## hrg-11.2 C-type LECtin in Caenorhabditis elegans

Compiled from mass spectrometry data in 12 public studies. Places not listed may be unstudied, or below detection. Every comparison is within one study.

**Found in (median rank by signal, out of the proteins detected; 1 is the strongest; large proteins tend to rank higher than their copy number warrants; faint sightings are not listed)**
  whole organism [no. 380 of 3500 (3 studies, 300 to 910)]
  whole animal [no. 540 of 4700 (2 studies, 480 to 610)]
  L4 larva [no. 400 of 1700 (1 study)]
  whole body [no. 350 of 1200 (4 studies, 110 to 540)]
  whole worm [no. 930 of 1400 (1 study)]

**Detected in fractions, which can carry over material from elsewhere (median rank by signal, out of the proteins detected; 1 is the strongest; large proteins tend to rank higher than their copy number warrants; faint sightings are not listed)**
  whole animal, insoluble fraction [no. 520 of 3900 (1 study)]

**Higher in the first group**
  day 6 vs day 0, wild type — insoluble protein aggregates from Caenorhabditis elegans — 2.9× (n=3)

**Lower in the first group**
  Pseudomonas aeruginosa PA14 infection vs E. coli OP50 in wild-type worms — whole adult Caenorhabditis elegans wild-type N2 worms — 13× (n=5)
  Pseudomonas aeruginosa PA14 infection vs E. coli OP50 in npr-8 mutant worms — whole adult Caenorhabditis elegans npr-8 mutant worms — 11× (n=5)
  rpn-6 RNAi vs empty vector RNAi — whole day 5 adult Caenorhabditis elegans worms — 1.8× (n=3)